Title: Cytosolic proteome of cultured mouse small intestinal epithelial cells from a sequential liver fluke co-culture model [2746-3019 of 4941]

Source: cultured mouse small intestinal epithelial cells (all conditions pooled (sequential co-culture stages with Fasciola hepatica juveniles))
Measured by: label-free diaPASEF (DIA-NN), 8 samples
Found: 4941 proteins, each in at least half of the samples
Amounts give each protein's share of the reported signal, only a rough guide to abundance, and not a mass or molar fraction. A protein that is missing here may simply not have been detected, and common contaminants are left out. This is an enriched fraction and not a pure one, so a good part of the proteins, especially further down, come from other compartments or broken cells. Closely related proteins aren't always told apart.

rank	gene	protein name	share (ppm)	found in	known location
2746	Brd2	Bromodomain-containing protein 2	39	8/8	nucleus and chromosome
2747	Abi3	ABI gene family member 3	39	8/8	cytoplasm
2748	Mdn1	Midasin	39	8/8	
2749	Exosc2	Exosome complex component RRP4	39	8/8	cytoplasm and nucleus
2750	Dera	Deoxyribose-phosphate aldolase	39	8/8	cytoplasm and cytoplasmic granule
2751	Yipf3	Protein YIPF3	39	8/8	cell membrane and Golgi
2752	Ublcp1	Ubiquitin-like domain-containing CTD phosphatase 1	39	8/8	nucleus
2753	Ppil4	Peptidyl-prolyl cis-trans isomerase-like 4	38	8/8	nucleus
2754	Gid8	Glucose-induced degradation protein 8 homolog	38	8/8	cytoplasm and nucleus
2755	Strip1	Striatin-interacting protein 1	38	8/8	cytoplasm
2756	Pex5	Peroxisomal targeting signal 1 receptor	38	8/8	cytoplasm and cytosol
2757	Arglu1	Arginine and glutamate-rich protein 1	38	8/8	nucleus and chromosome
2758	Atad3a	ATPase family AAA domain-containing protein 3A	38	7/8	mitochondrion
2759	Edc3	Enhancer of mRNA-decapping protein 3	38	8/8	cytoplasm and p-body
2760	Pwp2	Periodic tryptophan protein 2 homolog	38	7/8	nucleus and nucleolus
2761	Snx4	Sorting nexin-4	38	8/8	early endosome and early endosome membrane
2762	Srsf11	Serine and arginine-rich splicing factor 11	38	8/8	
2763	Mtr	Methionine synthase	38	8/8	cytoplasm
2764	Tsc22d1	TSC22 domain family protein 1	38	8/8	cytoplasm and nucleus
2765	Nxt1	NTF2-related export protein 1	38	7/8	nucleus and cytoplasm
2766	Rnaseh2a	Ribonuclease H2 subunit A	38	7/8	nucleus
2767	Wdhd1	WD repeat and HMG-box DNA-binding protein 1	38	8/8	nucleus and nucleoplasm
2768	Bcl10	B-cell lymphoma/leukemia 10	38	8/8	cytoplasm and membrane raft
2769	Kif3a	Kinesin-like protein KIF3A	38	8/8	cytoplasm and cytoskeleton
2770	Rpl37	Large ribosomal subunit protein eL37	38	7/8	cytoplasm
2771	Nup62	Nuclear pore glycoprotein p62	38	8/8	nucleus and nuclear pore complex
2772	Ubap2	Ubiquitin-associated protein 2	38	8/8	nucleus and chromosome
2773	Mmut	Methylmalonyl-CoA mutase, mitochondrial	38	8/8	mitochondrion and cytoplasm
2774	Rab3d	Ras-related protein Rab-3D	38	4/8	cell membrane
2775	Zfpl1	Zinc finger protein-like 1	38	6/8	Golgi
2776	Pum1	Pumilio homolog 1	38	8/8	cytoplasm and p-body
2777	Zw10	Centromere/kinetochore protein zw10 homolog	38	8/8	cytoplasm and endoplasmic reticulum
2778	Top2b	DNA topoisomerase 2-beta	38	8/8	nucleus and nucleolus
2779	Tmpo	Lamina-associated polypeptide 2, isoforms alpha/zeta	38	8/8	nucleus and chromosome
2780	Dck	Deoxycytidine kinase	38	8/8	nucleus
2781	Emd	Emerin	38	8/8	nucleus
2782	Chp1	Calcineurin B homologous protein 1	38	8/8	nucleus and cytoplasm
2783	Clpp	ATP-dependent Clp protease proteolytic subunit, mitochondrial	38	8/8	mitochondrion
2784	Acbd6	Acyl-CoA-binding domain-containing protein 6	37	8/8	cytoplasm and nucleus
2785	Dlgap4	Disks large-associated protein 4	37	8/8	membrane
2786	Ndufa4	Cytochrome c oxidase subunit NDUFA4	37	8/8	mitochondrion
2787	Borcs5	BLOC-1-related complex subunit 5	37	7/8	lysosome
2788	Ociad1	OCIA domain-containing protein 1	37	7/8	endosome
2789	Krr1	KRR1 small subunit processome component homolog	37	6/8	nucleus and nucleolus
2790	Spg21	Maspardin	37	8/8	cytoplasm
2791	Ncdn	Neurochondrin	37	8/8	cytoplasm and cytosol
2792	Slc25a12	Electrogenic aspartate/glutamate antiporter SLC25A12, mitochondrial	37	8/8	mitochondrion
2793	Cd63	CD63 antigen	37	8/8	cell membrane and lysosome
2794	Dnajc24	DnaJ homolog subfamily C member 24	37	8/8	cytoplasm and cytoskeleton
2795	Cog1	Conserved oligomeric Golgi complex subunit 1	37	8/8	Golgi
2796	Usp19	Ubiquitin carboxyl-terminal hydrolase 19	37	8/8	endoplasmic reticulum
2797	Tsc22d2	TSC22 domain family protein 2	37	8/8	
2798	Ralb	Ras-related protein Ral-B	37	8/8	cell membrane and midbody
2799	Smarce1	SWI/SNF-related matrix-associated actin-dependent regulator of chromatin subfamily E member 1	37	8/8	nucleus
2800	Gbp8	Guanylate-binding protein 8	37	7/8	
2801	Man2a1	Alpha-mannosidase 2	37	7/8	Golgi
2802	Sirt4	NAD-dependent protein lipoamidase sirtuin-4, mitochondrial	37	6/8	mitochondrion
2803	Mettl13	eEF1A lysine and N-terminal methyltransferase	37	8/8	cytoplasm and nucleus
2804	Fam107b	Protein FAM107B	37	8/8	
2805	Pkn2	Serine/threonine-protein kinase N2	37	8/8	cytoplasm and nucleus
2806	Nkap	NF-kappa-B-activating protein	37	5/8	nucleus
2807	Mospd2	Motile sperm domain-containing protein 2	37	7/8	endoplasmic reticulum
2808	Krt8	Keratin, type II cytoskeletal 8	37	8/8	cytoplasm and nucleus
2809	Tax1bp3	Tax1-binding protein 3	37	8/8	cytoplasm and nucleus
2810	Pno1	RNA-binding protein PNO1	37	6/8	nucleus and nucleolus
2811	Txnl4a	Thioredoxin-like protein 4A	37	8/8	nucleus
2812	Erlin2	Erlin-2	37	7/8	endoplasmic reticulum
2813	Stx8	Syntaxin-8	37	8/8	membrane
2814	Eif4ebp1	Eukaryotic translation initiation factor 4E-binding protein 1	37	6/8	cytoplasm and nucleus
2815	Ubl7	Ubiquitin-like protein 7	37	8/8	
2816	Stambp	STAM-binding protein	37	7/8	nucleus and membrane
2817	Rpap3	RNA polymerase II-associated protein 3	37	8/8	
2818	Gabarapl2	Gamma-aminobutyric acid receptor-associated protein-like 2	36	7/8	cytoplasmic vesicle and autophagosome
2819	Mettl26	Methyltransferase-like 26	36	8/8	
2820	Pitrm1	Presequence protease, mitochondrial	36	8/8	mitochondrion
2821	Ogfr	Opioid growth factor receptor	36	8/8	cytoplasm and nucleus
2822	Magt1	Dolichyl-diphosphooligosaccharide--protein glycosyltransferase subunit MAGT1	36	5/8	cell membrane and endoplasmic reticulum
2823	Taok3	Serine/threonine-protein kinase TAO3	36	8/8	cytoplasm and cell membrane
2824	Agps	Alkyldihydroxyacetonephosphate synthase, peroxisomal	36	8/8	peroxisome
2825	Ptpre	Receptor-type tyrosine-protein phosphatase epsilon	36	8/8	cell membrane and cytoplasm
2826	Ddx27	Probable ATP-dependent RNA helicase DDX27	36	8/8	nucleus and nucleolus
2827	Cpt1a	Carnitine O-palmitoyltransferase 1, liver isoform	36	8/8	mitochondrion
2828	Hsd17b4	Peroxisomal multifunctional enzyme type 2	36	8/8	peroxisome
2829	Adam17	Disintegrin and metalloproteinase domain-containing protein 17	36	5/8	cell membrane and secreted
2830	Akt1s1	Proline-rich AKT1 substrate 1	36	7/8	cytoplasm and cytosol
2831	Suox	Sulfite oxidase, mitochondrial	36	8/8	mitochondrion
2832	Zc3h7b	Zinc finger CCCH type containing 7B	36	8/8	
2833	Nup160	Nuclear pore complex protein Nup160	36	8/8	nucleus and nuclear pore complex
2834	Pi4ka	Phosphatidylinositol 4-kinase alpha	36	8/8	cytoplasm and cell membrane
2835	Slc25a20	Mitochondrial carnitine/acylcarnitine carrier protein	36	6/8	mitochondrion
2836	Bag1	BAG family molecular chaperone regulator 1	36	8/8	nucleus and cytoplasm
2837	Bop1	Ribosome biogenesis protein BOP1	36	8/8	nucleus and nucleolus
2838	Mrpl17	Large ribosomal subunit protein bL17m	36	8/8	mitochondrion
2839	Ankrd13a	Ankyrin repeat domain-containing protein 13A	36	8/8	cell membrane and late endosome
2840	Patl1	Protein PAT1 homolog 1	36	8/8	cytoplasm and p-body
2841	Wipf1	WAS/WASL-interacting protein family member 1	36	8/8	cytoplasmic vesicle and cytoplasm
2842	Cnot10	CCR4-NOT transcription complex subunit 10	36	8/8	cytoplasm and nucleus
2843	Ptgfrn	Prostaglandin F2 receptor negative regulator	36	4/8	endoplasmic reticulum and Golgi
2844	S100a16	Protein S100-A16	36	8/8	nucleus and nucleolus
2845	Utp25	U3 small nucleolar RNA-associated protein 25 homolog	36	8/8	nucleus and nucleolus
2846	Chuk	Inhibitor of nuclear factor kappa-B kinase subunit alpha	36	8/8	cytoplasm and nucleus
2847	Micall1	MICAL-like protein 1	36	8/8	recycling endosome membrane and late endosome membrane
2848	Senp3	Sentrin-specific protease 3	36	8/8	nucleus and nucleolus
2849	Wrnip1	ATPase WRNIP1	36	8/8	nucleus and cytoplasm
2850	Washc2	WASH complex subunit 2	36	8/8	early endosome membrane and cell membrane
2851	Polr3a	DNA-directed RNA polymerase subunit	36	7/8	
2852	Exoc7	Exocyst complex component 7	36	8/8	cytoplasm and cytosol
2853	Brk1	Protein BRICK1	36	8/8	cytoplasm and cytoskeleton
2854	Tnc	Tenascin	36	8/8	secreted and extracellular space
2855	Riok1	Serine/threonine-protein kinase RIO1	36	8/8	cytoplasm and cytosol
2856	Aak1	AP2-associated protein kinase 1	36	8/8	cell membrane and membrane
2857	Ggps1	Geranylgeranyl pyrophosphate synthase	36	8/8	cytoplasm and perinuclear region
2858	Gosr1	Golgi SNAP receptor complex member 1	36	6/8	Golgi
2859	Acap2	Arf-GAP with coiled-coil, ANK repeat and PH domain-containing protein 2	36	8/8	endosome membrane and cell membrane
2860	Lnpep	Leucyl-cystinyl aminopeptidase	36	8/8	cell membrane and endomembrane system
2861	Commd5	COMM domain-containing protein 5	36	8/8	nucleus and cytoplasm
2862	2900026A02Rik	RIKEN cDNA 2900026A02 gene	35	8/8	
2863	Tacc3	Transforming acidic coiled-coil-containing protein 3	35	7/8	cytoplasm and cytoskeleton
2864	Nle1	Notchless protein homolog 1	35	8/8	nucleus and nucleolus
2865	Surf1	Surfeit locus protein 1	35	6/8	mitochondrion
2866	C1d	Nuclear nucleic acid-binding protein C1D	35	6/8	nucleus and cytoplasm
2867	Gnl2	Nucleolar GTP-binding protein 2	35	8/8	nucleus and nucleolus
2868	Pik3r4	Phosphoinositide 3-kinase regulatory subunit 4	35	8/8	late endosome and cytoplasmic vesicle
2869	Prim1	DNA primase small subunit	35	8/8	
2870	Opa1	Dynamin-like GTPase OPA1, mitochondrial	35	8/8	mitochondrion
2871	Nudt4	Diphosphoinositol polyphosphate phosphohydrolase 2	35	8/8	cytoplasm
2872	Syne3	Nesprin-3	35	8/8	nucleus and rough endoplasmic reticulum
2873	Ctdp1	RNA polymerase II subunit A C-terminal domain phosphatase	35	8/8	nucleus and cytoplasm
2874	Atp5mg	ATP synthase F(0) complex subunit g, mitochondrial	35	8/8	mitochondrion
2875	Ptprb	Receptor-type tyrosine-protein phosphatase beta	35	8/8	membrane
2876	Jcad	Junctional cadherin 5-associated protein	35	8/8	cell junction and adherens junction
2877	Lamtor1	Ragulator complex protein LAMTOR1	35	8/8	lysosome and late endosome membrane
2878	Lyrm4	LYR motif-containing protein 4	35	5/8	mitochondrion and nucleus
2879	Dpp8	Dipeptidyl peptidase 8	35	8/8	cytoplasm
2880	Hnrnph3	Heterogeneous nuclear ribonucleoprotein H3	35	8/8	
2881	Ufl1	E3 UFM1-protein ligase 1	35	8/8	endoplasmic reticulum and cytoplasm
2882	Rap2b	Ras-related protein Rap-2b	35	8/8	recycling endosome membrane
2883	Hint3	Adenosine 5'-monophosphoramidase HINT3	35	8/8	cytoplasm and nucleus
2884	Ptpn9	Tyrosine-protein phosphatase non-receptor type 9	35	8/8	cytoplasm
2885	Vps52	Vacuolar protein sorting-associated protein 52 homolog	35	8/8	Golgi and endosome membrane
2886	Psmb10	Proteasome subunit beta type-10	35	7/8	cytoplasm and nucleus
2887	Slc12a2	Solute carrier family 12 member 2	35	8/8	basolateral cell membrane
2888	Fnbp1	Formin-binding protein 1	35	8/8	cytoplasm and cytoskeleton
2889	Ilvbl	2-hydroxyacyl-CoA lyase 2	35	8/8	endoplasmic reticulum
2890	Nptn	Neuroplastin	35	7/8	cell membrane and postsynaptic density
2891	Ndufs2	NADH dehydrogenase [ubiquinone] iron-sulfur protein 2, mitochondrial	35	8/8	mitochondrion
2892	Hexim1	Protein HEXIM1	35	8/8	nucleus and cytoplasm
2893	Cpsf7	Cleavage and polyadenylation specificity factor subunit 7	35	8/8	nucleus and cytoplasm
2894	Rbm15	RNA-binding protein 15	35	7/8	nucleus and nucleoplasm
2895	Pccb	Propionyl-CoA carboxylase beta chain, mitochondrial	35	8/8	mitochondrion
2896	Cc2d1b	Coiled-coil and C2 domain-containing protein 1B	35	8/8	nucleus
2897	Dock6	Dedicator of cytokinesis protein 6	35	8/8	cytoplasm and perinuclear region
2898	Rnf113a2	Ring finger protein 113A2	35	8/8	
2899	Atrn	Attractin	35	8/8	cell membrane
2900	Snf8	Vacuolar-sorting protein SNF8	35	8/8	cytoplasm and endosome membrane
2901	Nt5c3b	7-methylguanosine phosphate-specific 5'-nucleotidase	35	8/8	cytoplasm
2902	Stag2	Cohesin subunit SA-2	35	8/8	nucleus and chromosome
2903	Atl2	Atlastin-2	35	8/8	endoplasmic reticulum
2904	Polr2g	DNA-directed RNA polymerase II subunit RPB7	35	8/8	nucleus
2905	Cyp51a1	Lanosterol 14-alpha demethylase	35	8/8	endoplasmic reticulum and microsome membrane
2906	Polr3c	DNA-directed RNA polymerase III subunit RPC3	35	8/8	nucleus
2907	Rcn3	Reticulocalbin-3	35	4/8	endoplasmic reticulum
2908	Srxn1	Sulfiredoxin-1	35	8/8	cytoplasm
2909	Uba5	Ubiquitin-like modifier-activating enzyme 5	34	8/8	cytoplasm and nucleus
2910	Xrn1	5'-3' exoribonuclease 1	34	8/8	cytoplasm
2911	Inpp1	Inositol polyphosphate 1-phosphatase	34	8/8	
2912	Ptar1	Protein prenyltransferase alpha subunit repeat containing 1	34	8/8	
2913	Ercc6l	DNA excision repair protein ERCC-6-like	34	8/8	chromosome and centromere
2914	Ndrg1	Protein NDRG1	34	8/8	cytoplasm and cytosol
2915	Cyb5b	Cytochrome b5 type B	34	8/8	mitochondrion
2916	Spcs3	Signal peptidase complex subunit 3	34	6/8	endoplasmic reticulum
2917	Cops7b	COP9 signalosome complex subunit 7b	34	8/8	cytoplasm and nucleus
2918	Galt	Galactose-1-phosphate uridylyltransferase	34	7/8	
2919	Fads1	Acyl-CoA (8-3)-desaturase	34	8/8	endoplasmic reticulum and mitochondrion
2920	Mrpl18	Large ribosomal subunit protein uL18m	34	8/8	mitochondrion
2921	Dennd10	DENN domain-containing protein 10	34	8/8	late endosome
2922	Sfxn1	Sideroflexin-1	34	8/8	mitochondrion
2923	Kif13b	Kinesin family member 13B	34	8/8	
2924	Nelfa	Negative elongation factor A	34	8/8	nucleus
2925	Cryz	Quinone oxidoreductase	34	8/8	cytoplasm
2926	Dynll1	Dynein light chain 1, cytoplasmic	34	8/8	cytoplasm and cytoskeleton
2927	Npc1	NPC intracellular cholesterol transporter 1	34	8/8	late endosome membrane and lysosome
2928	Sh3bp1	SH3 domain-binding protein 1	34	7/8	cell projection and cell junction
2929	Heatr1	HEAT repeat-containing protein 1	34	8/8	
2930	Dcun1d1	DCN1-like protein 1	34	8/8	nucleus and cytoplasm
2931	Commd6	COMM domain-containing protein 6	34	8/8	nucleus and cytoplasm
2932	Prim2	DNA primase large subunit	34	8/8	
2933	Git2	ARF GTPase-activating protein GIT2	34	8/8	
2934	Mrpl11	Large ribosomal subunit protein uL11m	34	8/8	mitochondrion
2935	Nedd1	Protein NEDD1	34	8/8	cytoplasm and cytoskeleton
2936	Ints3	Integrator complex subunit 3	34	8/8	nucleus and cytoplasm
2937	Atp6v1g1	V-type proton ATPase subunit G 1	34	8/8	apical cell membrane
2938	B3glct	Beta-1,3-glucosyltransferase	34	8/8	endoplasmic reticulum
2939	Ipo8	Importin-8	34	8/8	cytoplasm and nucleus
2940	Rbbp9	Serine hydrolase RBBP9	34	7/8	
2941	Tecpr1	Tectonin beta-propeller repeat-containing protein 1	34	7/8	cytoplasmic vesicle and autophagosome membrane
2942	Armc6	Armadillo repeat-containing protein 6	34	8/8	
2943	Scrib	Protein scribble homolog	34	8/8	cell membrane and cell junction
2944	Keap1	Kelch-like ECH-associated protein 1	34	8/8	cytoplasm and nucleus
2945	Fnbp4	Formin-binding protein 4	34	8/8	
2946	Parp12	Protein mono-ADP-ribosyltransferase PARP12	34	8/8	nucleus and Golgi
2947	Rwdd4	RWD domain-containing protein 4	34	8/8	
2948	Wdr18	WD repeat-containing protein 18	34	8/8	nucleus and nucleolus
2949	Metap2	Methionine aminopeptidase 2	34	8/8	cytoplasm
2950	Plod1	Procollagen-lysine,2-oxoglutarate 5-dioxygenase 1	34	8/8	rough endoplasmic reticulum membrane
2951	Ylpm1	YLP motif-containing protein 1	34	8/8	nucleus
2952	Pmm1	Phosphomannomutase 1	34	8/8	cytoplasm
2953	Ncf2	Neutrophil cytosol factor 2	34	8/8	cytoplasm
2954	Exoc3	Exocyst complex component 3	34	8/8	cytoplasm and perinuclear region
2955	Ppp1r21	Protein phosphatase 1 regulatory subunit 21	34	8/8	early endosome
2956	Aida	Axin interactor, dorsalization-associated protein	34	7/8	
2957	Selenof	Selenoprotein F	34	8/8	endoplasmic reticulum
2958	Nab2	NGFI-A-binding protein 2	34	8/8	nucleus
2959	Inpp5b	Type II inositol 1,4,5-trisphosphate 5-phosphatase	34	6/8	cytoplasm and cytosol
2960	Tst	Thiosulfate sulfurtransferase	34	6/8	mitochondrion
2961	Bckdha	2-oxoisovalerate dehydrogenase subunit alpha, mitochondrial	34	8/8	mitochondrion
2962	Ppie	Peptidyl-prolyl cis-trans isomerase E	33	8/8	nucleus
2963	Lrrc20	Leucine-rich repeat-containing protein 20	33	8/8	
2964	Plrg1	Pleiotropic regulator 1	33	8/8	nucleus
2965	Tcof1	Treacle protein	33	8/8	nucleus and nucleolus
2966	Tecr	Very-long-chain enoyl-CoA reductase	33	7/8	endoplasmic reticulum
2967	Brd4	Bromodomain-containing protein 4	33	8/8	nucleus and chromosome
2968	Htt	Huntingtin	33	8/8	cytoplasm and nucleus
2969	Clpx	ATP-dependent clpX-like chaperone, mitochondrial	33	8/8	mitochondrion
2970	Mroh1	Maestro heat-like repeat-containing protein family member 1	33	8/8	lysosome
2971	Tbl1x	F-box-like/WD repeat-containing protein TBL1X	33	8/8	nucleus
2972	Epn2	Epsin-2	33	8/8	cytoplasm
2973	Sar1a	Small COPII coat GTPase SAR1A	33	8/8	endoplasmic reticulum and Golgi
2974	Tmed4	Transmembrane emp24 domain-containing protein 4	33	8/8	endoplasmic reticulum
2975	Mapk11	Mitogen-activated protein kinase 11	33	8/8	cytoplasm and nucleus
2976	Gstm5	Glutathione S-transferase Mu 5	33	8/8	cytoplasm
2977	Dohh	Deoxyhypusine hydroxylase	33	8/8	
2978	Nomo1	BOS complex subunit NOMO1	33	8/8	endoplasmic reticulum
2979	Parp4	Protein mono-ADP-ribosyltransferase PARP4	33	8/8	cytoplasm and nucleus
2980	Shoc2	Leucine-rich repeat protein SHOC-2	33	8/8	cytoplasm and nucleus
2981	H1f10	H1 histone family, member X	33	7/8	
2982	Rock1	Rho-associated protein kinase 1	33	8/8	cytoplasm and cytoskeleton
2983	Ubxn4	UBX domain-containing protein 4	33	8/8	endoplasmic reticulum and nucleus
2984	Psme3ip1	PSME3-interacting protein	33	8/8	nucleus
2985	Pelo	Protein pelota homolog	33	8/8	cytoplasm
2986	Galnt2	Polypeptide N-acetylgalactosaminyltransferase 2	33	7/8	Golgi and secreted
2987	Tax1bp1	Tax1-binding protein 1 homolog	33	8/8	cytoplasm and mitochondrion
2988	Bsg	Basigin	33	8/8	cell membrane and photoreceptor inner segment
2989	Wbp11	WW domain-binding protein 11	33	8/8	nucleus and cytoplasm
2990	Creg1	Protein CREG1	33	7/8	secreted
2991	Lztfl1	Leucine zipper transcription factor-like protein 1	33	6/8	cytoplasm
2992	Irgm1	Immunity-related GTPase family M protein 1	33	8/8	Golgi and cell membrane
2993	Qtrt2	Queuine tRNA-ribosyltransferase accessory subunit 2	33	8/8	cytoplasm and mitochondrion
2994	Mprip	Myosin phosphatase Rho-interacting protein	33	8/8	cytoplasm and cytoskeleton
2995	Ubr3	E3 ubiquitin-protein ligase UBR3	33	7/8	membrane
2996	Zmiz1	Zinc finger MIZ domain-containing protein 1	33	7/8	nucleus and nucleoplasm
2997	Ebna1bp2	Probable rRNA-processing protein EBP2	33	8/8	nucleus and nucleolus
2998	Fkbp15	FK506-binding protein 15	33	8/8	cytoplasm and cell projection
2999	Itsn2	Intersectin-2	33	8/8	cytoplasm
3000	Tspan6	Tetraspanin-6	33	8/8	membrane
3001	Grsf1	G-rich sequence factor 1	33	8/8	mitochondrion
3002	Bag5	BAG family molecular chaperone regulator 5	33	8/8	
3003	Pnkp	Bifunctional polynucleotide phosphatase/kinase	33	8/8	nucleus
3004	Pdzd8	PDZ domain-containing protein 8	33	8/8	endoplasmic reticulum
3005	Sf3b6	Splicing factor 3B subunit 6	33	8/8	nucleus
3006	Mthfd2	Bifunctional methylenetetrahydrofolate dehydrogenase/cyclohydrolase, mitochondrial	33	7/8	mitochondrion
3007	Pld1	Phospholipase D1	33	7/8	cytoplasm and perinuclear region
3008	Rae1	mRNA export factor	33	8/8	cytoplasm and nucleus
3009	Rcc1	Regulator of chromosome condensation	32	8/8	nucleus and chromosome
3010	Ccnt1	Cyclin-T1	32	8/8	nucleus
3011	Cand2	Cullin-associated NEDD8-dissociated protein 2	32	8/8	nucleus
3012	Herc2	E3 ubiquitin-protein ligase HERC2	32	8/8	cytoplasm and cytoskeleton
3013	Tspan9	Tetraspanin-9	32	8/8	membrane
3014	Tanc1	Protein TANC1	32	8/8	postsynaptic density
3015	Nhp2	H/ACA ribonucleoprotein complex subunit 2	32	8/8	nucleus and nucleolus
3016	Ash2l	Set1/Ash2 histone methyltransferase complex subunit ASH2	32	8/8	nucleus
3017	Sugp1	SURP and G-patch domain-containing protein 1	32	7/8	nucleus
3018	Eed	Polycomb protein EED	32	8/8	nucleus and chromosome
3019	Sting1	Stimulator of interferon genes protein	32	8/8	endoplasmic reticulum and cytoplasm